hrp3, Chromodomain helicase hrp3 in Schizosaccharomyces pombe

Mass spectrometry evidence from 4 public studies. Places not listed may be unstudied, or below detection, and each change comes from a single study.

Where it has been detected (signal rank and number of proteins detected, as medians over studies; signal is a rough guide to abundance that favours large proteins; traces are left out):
* cultured cells; no. 1000 of 3000 (2 studies, 990 to 1100)

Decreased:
* Schizosaccharomyces pombe whole-cell lysates; phosphate-free medium for 8 h vs before starvation: 1.4x
* Schizosaccharomyces pombe whole-cell lysates; phosphate-free medium for 12 h vs before starvation: 1.5x
* Schizosaccharomyces pombe whole-cell lysates; phosphate-free medium for 24 h vs before starvation: 1.6x

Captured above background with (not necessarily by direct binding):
* anti-GFP pull-downs of MNase-solubilized chromatin from fission yeast cells; GFP-CENP-A (Cnp1) pull-down vs untagged control: 20x (n=4)
* anti-GFP pull-downs from fission yeast cells; Hap2-GFP pull-down vs untagged control: 5.8x (n=3)
* anti-HA pull-downs from fission yeast cells; Ino80-3HA pull-down vs untagged control: quantified only in Ino80-HA bait (n=3)